**Protein abundance in wild-type Saccharomyces cerevisiae BY4741 cells grown in synthetic complete medium [1-258 of 5686]**

Whole cells of the laboratory baker's yeast strain BY4741 were grown to mid-log phase in synthetic complete medium and their proteins measured by label-free mass spectrometry. The cells served as the wild-type reference in a study that replaced essential genes with versions recoded to use fewer alanine codons. Some protein identifiers come from related Saccharomyces strain annotations but denote the same yeast proteins.

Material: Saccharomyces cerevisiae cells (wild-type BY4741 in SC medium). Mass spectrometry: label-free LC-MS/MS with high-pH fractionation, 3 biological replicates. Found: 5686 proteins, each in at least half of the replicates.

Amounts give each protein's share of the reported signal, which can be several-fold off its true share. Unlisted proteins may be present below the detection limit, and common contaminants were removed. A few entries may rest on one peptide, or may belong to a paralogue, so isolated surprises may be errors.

| symbol | name | amount (ppm) |
| --- | --- | --- |
| TDH3 | Glyceraldehyde-3-phosphate dehydrogenase | 22000 |
| VIN7_2265 | phosphopyruvate hydratase | 21000 |
| PDC1 | branched-chain-2-oxoacid decarboxylase | 20000 |
| TEF1 | Elongation factor 1-alpha | 17000 |
| PDC1_2 | Thiamine pyrophosphate-dependent 2-oxo-acid decarboxylase | 16000 |
| SCRG_01319 | alcohol dehydrogenase | 15000 |
| ENO1_2 | phosphopyruvate hydratase | 13000 |
| GPM1 | Phosphoglycerate mutase 1 | 12000 |
| FBA1 | Fructose-bisphosphate aldolase | 12000 |
| VIN7_5856 | Phosphoglycerate kinase | 12000 |
| VIN7_7633 | phosphopyruvate hydratase | 11000 |
| CDC19_2 | Pyruvate kinase | 11000 |
| VIN7_5653 | alcohol dehydrogenase | 11000 |
| CDC19 | Pyruvate kinase 1 | 8600 |
| VIN7_8276 | Phosphoglycerate mutase | 8500 |
| FBA1_2 | Fructose-bisphosphate aldolase | 7800 |
| RPS2 | Small ribosomal subunit protein uS5 | 6900 |
| ENO2 | Enolase 2 | 6400 |
| AWRI1631_111660 | Fructose-bisphosphate aldolase | 5700 |
| RPS7A | Small ribosomal subunit protein eS7A | 5400 |
| RPL4A | Large ribosomal subunit protein uL4A | 5200 |
| VIN7_9505 | Small ribosomal subunit protein uS3 | 5100 |
| RPS18A_3 | Ribosomal 40S subunit protein S18A | 5000 |
| ACC1_2 | Acetyl-coenzyme-A carboxylase | 4900 |
| AWRI1631_141230 | non-chaperonin molecular chaperone ATPase | 4800 |
| RPS4A | Small ribosomal subunit protein eS4A | 4700 |
| RPP2B | Large ribosomal subunit protein P2B | 4600 |
| VIN7_6169 | Triosephosphate isomerase | 4500 |
| RPS20 | Small ribosomal subunit protein uS10 | 4500 |
| RPS16A | Small ribosomal subunit protein uS9A | 4400 |
| RPS27A | Small ribosomal subunit protein eS27A | 4400 |
| RPG1 | Eukaryotic translation initiation factor 3 subunit A | 4300 |
| RPS19A | Small ribosomal subunit protein eS19A | 4300 |
| RPP0 | Large ribosomal subunit protein uL10 | 4100 |
| RPS0A | Small ribosomal subunit protein uS2A | 4000 |
| RPS15 | Small ribosomal subunit protein uS19 | 3900 |
| RPL24A | Large ribosomal subunit protein eL24A | 3800 |
| D2J4C2 | Heat shock protein 70 | 3800 |
| VIN7_9597 | L8 | 3800 |
| ILV5 | Ketol-acid reductoisomerase, mitochondrial | 3800 |
| ASC1 | Small ribosomal subunit protein RACK1 | 3700 |
| RPS22A | Small ribosomal subunit protein uS8A | 3600 |
| VIN7_10130 | 60S ribosomal protein L20 | 3600 |
| RPL11A | Large ribosomal subunit protein uL5A | 3600 |
| TPI1 | Triosephosphate isomerase | 3600 |
| AHP1 | Peroxiredoxin AHP1 | 3500 |
| RPS6A | Small ribosomal subunit protein eS6A | 3500 |
| RPS13 | Small ribosomal subunit protein uS15 | 3500 |
| RPL6B | Large ribosomal subunit protein eL6B | 3500 |
| YEF3_2 | Translation elongation factor EF-3 | 3400 |
| TDH1 | Glyceraldehyde-3-phosphate dehydrogenase 1 | 3400 |
| RPS12 | Small ribosomal subunit protein eS12 | 3400 |
| RPS23A | Small ribosomal subunit protein uS12A | 3400 |
| RPL2A | Large ribosomal subunit protein uL2A | 3400 |
| VIN7_8622 | Rpl10p | 3300 |
| RPL13B | Large ribosomal subunit protein eL13B | 3300 |
| RPL17A | Large ribosomal subunit protein uL22A | 3300 |
| RPS5 | Small ribosomal subunit protein uS7 | 3200 |
| RPL25 | Large ribosomal subunit protein uL23 | 3200 |
| RPL30 | Large ribosomal subunit protein eL30 | 3100 |
| RPL3 | Large ribosomal subunit protein uL3 | 3100 |
| EFT1 | Elongation factor 2 | 3100 |
| RPP2A | Large ribosomal subunit protein P2A | 3100 |
| RPS18A | Small ribosomal subunit protein uS13A | 3100 |
| RPS9B | Small ribosomal subunit protein uS4B | 3100 |
| RPL31A | Large ribosomal subunit protein eL31A | 3100 |
| RPS1B | Small ribosomal subunit protein eS1B | 3100 |
| RPS24A | Small ribosomal subunit protein eS24A | 3000 |
| VIN7_7082 | 60S ribosomal protein L28 | 3000 |
| RPS10A | Small ribosomal subunit protein eS10A | 3000 |
| RPL12A_3 | L15 | 3000 |
| RPL19A | Large ribosomal subunit protein eL19A | 3000 |
| CENPK1137D_1494 | ATP-dependent RNA helicase eIF4A | 3000 |
| RPL14A | Large ribosomal subunit protein eL14A | 3000 |
| RPS11A | Small ribosomal subunit protein uS17A | 3000 |
| RPS8A | Small ribosomal subunit protein eS8A | 3000 |
| RPL26A | Large ribosomal subunit protein uL24A | 2900 |
| CENPK1137D_1927 | L6 | 2900 |
| TDH2_3 | Glyceraldehyde-3-phosphate dehydrogenase | 2900 |
| RPL35A | Large ribosomal subunit protein uL29A | 2800 |
| YEF3 | Elongation factor 3A | 2800 |
| RPS14A | Small ribosomal subunit protein uS11A | 2700 |
| VIN7_7040 | L8 | 2700 |
| RPS7B | Small ribosomal subunit protein eS7B | 2700 |
| VIN7_10328 | Rpl5p | 2700 |
| act1 | Actin | 2700 |
| PGI1_2 | Glucose-6-phosphate isomerase | 2700 |
| RPL8A | Large ribosomal subunit protein eL8A | 2700 |
| TY1B-PL | Transposon Ty1-PL Gag-Pol polyprotein | 2600 |
| LEU2 | 3-isopropylmalate dehydrogenase | 2600 |
| CPR1 | Peptidyl-prolyl cis-trans isomerase | 2500 |
| RPL38 | Large ribosomal subunit protein eL38 | 2500 |
| RPS28B | Small ribosomal subunit protein eS28B | 2500 |
| RPS7B_2 | 40S ribosomal protein S7 | 2500 |
| ADH5_2 | alcohol dehydrogenase | 2500 |
| RPL20A | Large ribosomal subunit protein eL20A | 2500 |
| BMH1 | Protein BMH1 | 2500 |
| K7_RPL1B | Ribosomal protein | 2500 |
| RPS3 | Small ribosomal subunit protein uS3 | 2500 |
| CYR1 | Adenylate cyclase | 2400 |
| RPS25B | Small ribosomal subunit protein eS25B | 2400 |
| PCK1 | Phosphoenolpyruvate carboxykinase (ATP) | 2400 |
| ENO1 | Enolase 1 | 2400 |
| RPL36B | Large ribosomal subunit protein eL36B | 2400 |
| TIF1 | ATP-dependent RNA helicase eIF4A | 2400 |
| HSC82 | ATP-dependent molecular chaperone HSC82 | 2400 |
| SAH1 | Adenosylhomocysteinase | 2400 |
| STM1 | Suppressor protein STM1 | 2300 |
| RPL16B | Large ribosomal subunit protein uL13B | 2300 |
| RPS26A | Small ribosomal subunit protein eS26A | 2300 |
| ENO1_3 | phosphopyruvate hydratase | 2300 |
| RPL27A | Large ribosomal subunit protein eL27A | 2300 |
| RPS21A | Small ribosomal subunit protein eS21A | 2300 |
| SOD1 | Superoxide dismutase [Cu-Zn] | 2300 |
| RPL1A_3 | Ribosomal protein | 2300 |
| RPL18A | Large ribosomal subunit protein eL18A | 2300 |
| RPL12A | Large ribosomal subunit protein uL11A | 2300 |
| RPL8B | Large ribosomal subunit protein eL8B | 2300 |
| RPL34B | Large ribosomal subunit protein eL34B | 2300 |
| TSA1 | Peroxiredoxin TSA1 | 2300 |
| RPS17A | Small ribosomal subunit protein eS17A | 2200 |
| YBT1_2 | Transporter of the ATP-binding cassette (ABC) | 2200 |
| RPL10 | Large ribosomal subunit protein uL16 | 2200 |
| RPL21A | Large ribosomal subunit protein eL21A | 2200 |
| RPL32 | Large ribosomal subunit protein eL32 | 2200 |
| VIN7_8608 | Serine hydroxymethyltransferase | 2100 |
| RPL23A | Large ribosomal subunit protein uL14A | 2100 |
| RPL16A | Large ribosomal subunit protein uL13A | 2000 |
| TMA19 | Translationally-controlled tumor protein homolog | 2000 |
| VIN7_5684 | alcohol O-acetyltransferase | 2000 |
| RPL28_2 | 60S ribosomal protein L28 | 2000 |
| RPP1A | Large ribosomal subunit protein P1A | 2000 |
| TEF4 | Elongation factor 1-gamma 2 | 2000 |
| RPL15A | Large ribosomal subunit protein eL15A | 2000 |
| HYP2 | Eukaryotic translation initiation factor 5A-1 | 2000 |
| RPL7A | Large ribosomal subunit protein uL30A | 2000 |
| RPP1B | Large ribosomal subunit protein P1B | 1900 |
| SSB2 | Ribosome-associated molecular chaperone SSB2 | 1800 |
| HTB1 | Histone H2B.1 | 1800 |
| VIN7_6519 | thioredoxin-dependent peroxiredoxin | 1700 |
| K7_DPL1 | sphinganine-1-phosphate aldolase | 1700 |
| GPP1 | Glycerol-1-phosphate phosphohydrolase 1 | 1700 |
| TKL1_2 | Transketolase | 1700 |
| MET6 | 5-methyltetrahydropteroyltriglutamate--homocysteine S-methyltransferase | 1700 |
| SSE1 | Heat shock protein homolog SSE1 | 1700 |
| HTA1 | Histone H2A.1 | 1700 |
| RPL33A | Large ribosomal subunit protein eL33A | 1600 |
| EFB1 | Elongation factor 1-beta | 1600 |
| PGI1 | Glucose-6-phosphate isomerase | 1600 |
| VIN7_2525 | Rpl17bp | 1600 |
| RPL9A | Large ribosomal subunit protein uL6A | 1600 |
| RPS31 | Ubiquitin-ribosomal protein eS31 fusion protein | 1600 |
| VIN7_8766 | Yef3p | 1500 |
| PSA1_2 | Mannose-1-phosphate guanyltransferase | 1500 |
| RPS27B | 40S ribosomal protein S27 | 1500 |
| RPL42A | Large ribosomal subunit protein eL42A | 1500 |
| ZEO1 | Protein ZEO1 | 1500 |
| HXK2 | Hexokinase-2 | 1500 |
| TKL1 | Transketolase 1 | 1500 |
| COQ8 | Atypical kinase COQ8, mitochondrial | 1400 |
| URA1 | Dihydroorotate dehydrogenase (fumarate) | 1400 |
| gag-pol | Probable RNA-directed RNA polymerase | 1400 |
| VIN7_5637 | Vacuolar proton pump subunit B | 1400 |
| TRX1 | Thioredoxin-1 | 1400 |
| RPS29A | Small ribosomal subunit protein uS14A | 1300 |
| COF1 | Cofilin | 1300 |
| GPP2_2 | glycerol-1-phosphatase | 1300 |
| K7_SSA2 | K7_Ssa2p | 1300 |
| GSP1 | GTP-binding nuclear protein GSP1/CNR1 | 1300 |
| AIM29_1 | Altered inheritance rate of mitochondria protein 29 | 1300 |
| SOD1_1 | Superoxide dismutase [Cu-Zn] | 1300 |
| EC1118_1J19_0529g | Adenosine kinase | 1300 |
| HOM6_1 | Homoserine dehydrogenase | 1200 |
| IPP1_2 | Inorganic pyrophosphatase | 1200 |
| GLT1 | Glutamate synthase [NADH] | 1200 |
| POR1 | Non-selective voltage-gated ion channel 1 | 1200 |
| MRH1 | Protein MRH1 | 1200 |
| MRH1_2 | Hsp30p-like membrane protein | 1200 |
| SSA1 | Heat shock protein SSA1 | 1200 |
| GIM3 | Prefoldin subunit 4 | 1200 |
| GSF2 | Glucose-signaling factor 2 | 1200 |
| RIB4 | 6,7-dimethyl-8-ribityllumazine synthase | 1200 |
| RPL22A | Large ribosomal subunit protein eL22A | 1200 |
| EGD2 | Nascent polypeptide-associated complex subunit alpha | 1200 |
| SSA2_1 | Hsp70 chaperone | 1100 |
| RPL39 | Large ribosomal subunit protein eL39 | 1100 |
| RPL6A | Large ribosomal subunit protein eL6A | 1100 |
| UBP3 | Ubiquitin carboxyl-terminal hydrolase 3 | 1100 |
| VIN7_10352 | Sse1p | 1100 |
| LEU1 | 3-isopropylmalate dehydratase | 1100 |
| TRX2 | Thioredoxin-2 | 1100 |
| FAS1 | Fatty acid synthase subunit beta | 1000 |
| SPT6_2 | Transcription elongation factor Spt6 | 1000 |
| SHM2 | Serine hydroxymethyltransferase, cytosolic | 1000 |
| GND1 | 6-phosphogluconate dehydrogenase, decarboxylating 1 | 1000 |
| ADK1 | Adenylate kinase | 1000 |
| VIN7_9643 | Hef3p | 1000 |
| RPS21B | Small ribosomal subunit protein eS21B | 990 |
| ECM1 | Shuttling pre-60S factor ECM1 | 990 |
| SEC5 | Exocyst complex component SEC5 | 980 |
| IPP1 | Inorganic pyrophosphatase | 980 |
| PFK2 | ATP-dependent 6-phosphofructokinase subunit beta | 960 |
| W8DSH4 | RNA-directed RNA polymerase | 950 |
| FAS1_2 | Fatty acid synthase subunit beta | 950 |
| MLS1 | malate synthase | 930 |
| SAM1 | S-adenosylmethionine synthase 1 | 930 |
| GLC7 | Serine/threonine-protein phosphatase PP1-2 | 930 |
| ALD6 | Magnesium-activated aldehyde dehydrogenase, cytosolic | 920 |
| HHF1 | Histone H4 | 910 |
| KRS1_3 | Lysyl-tRNA synthetase | 900 |
| ASK10 | Activator of SKN7 protein 10 | 890 |
| FPR1 | FK506-binding protein 1 | 880 |
| EGD1 | Nascent polypeptide-associated complex subunit beta-1 | 880 |
| RPL4B | Large ribosomal subunit protein uL4B | 880 |
| RVB2 | RuvB-like protein 2 | 870 |
| ARF1 | ADP-ribosylation factor 1 | 860 |
| MMF1 | Protein MMF1, mitochondrial | 840 |
| VIN7_9538 | peptidylprolyl isomerase | 840 |
| GDH1 | NADP-specific glutamate dehydrogenase 1 | 840 |
| SES1 | Serine--tRNA ligase, cytoplasmic | 830 |
| CHS2 | Chitin synthase 2 | 820 |
| RPS1A | Small ribosomal subunit protein eS1A | 820 |
| PAB1 | Polyadenylate-binding protein, cytoplasmic and nuclear | 820 |
| ACB1 | Acyl-CoA-binding protein | 810 |
| SAM2 | S-adenosylmethionine synthase 2 | 810 |
| CYS3_3 | cystathionine gamma-lyase | 810 |
| GND2_2 | 6-phosphogluconate dehydrogenase, decarboxylating | 810 |
| VIN7_9735 | 6,7-dimethyl-8-ribityllumazine synthase | 800 |
| GUS1 | Glutamate--tRNA ligase, cytoplasmic | 790 |
| HXK1_2 | Phosphotransferase | 790 |
| SIN4 | Mediator of RNA polymerase II transcription subunit 16 | 790 |
| AWRI1631_40580 | H(+)-transporting two-sector ATPase | 790 |
| TCP1 | T-complex protein 1 subunit alpha | 790 |
| SSC1 | Import motor subunit, mitochondrial | 780 |
| AWRI1631_42220 | rRNA 2'-O-methyltransferase fibrillarin | 780 |
| PET9 | ADP,ATP carrier protein 2 | 780 |
| SEC53_2 | Phosphomannomutase | 780 |
| HCR1 | Eukaryotic translation initiation factor 3 subunit J | 770 |
| ACC1 | Acetyl-CoA carboxylase | 770 |
| NOP2 | 25S rRNA (cytosine(2870)-C(5))-methyltransferase | 770 |
| SSZ1 | Ribosome-associated complex subunit SSZ1 | 760 |
| YOR1_2 | ATP-binding cassette transporter yor1 | 760 |
| GCN3 | Translation initiation factor eIF2B subunit alpha | 750 |
| FAS2 | Fatty acid synthase subunit alpha | 750 |
| YHR020W | Putative proline--tRNA ligase YHR020W | 730 |
| HOM6 | Homoserine dehydrogenase | 720 |
| HSP60 | Heat shock protein 60, mitochondrial | 720 |
| TAL1 | Transaldolase | 720 |
| RPL21B | Large ribosomal subunit protein eL21B | 720 |
| MSH2 | DNA mismatch repair protein MSH2 | 720 |
| RPL37A | Large ribosomal subunit protein eL37A | 710 |
| OYE2 | NADPH dehydrogenase 2 | 710 |
| PGK1 | Phosphoglycerate kinase | 700 |
| HSP12 | Hsp12p | 690 |
| VMA2 | V-type proton ATPase subunit B | 690 |
| RPL26B | Large ribosomal subunit protein uL24B | 690 |
| ILV3 | Dihydroxy-acid dehydratase, mitochondrial | 670 |
| ATP1_2 | ATP synthase subunit alpha | 670 |

Glycolytic and fermentative enzymes lead the list: glyceraldehyde-3-phosphate dehydrogenase (TDH3), enolase, pyruvate decarboxylase, alcohol dehydrogenase, phosphoglycerate mutase and kinase, aldolase and pyruvate kinase. This fits yeast fermenting glucose. Elongation factor 1-alpha and many cytosolic ribosomal proteins follow, as expected for rapidly growing cells.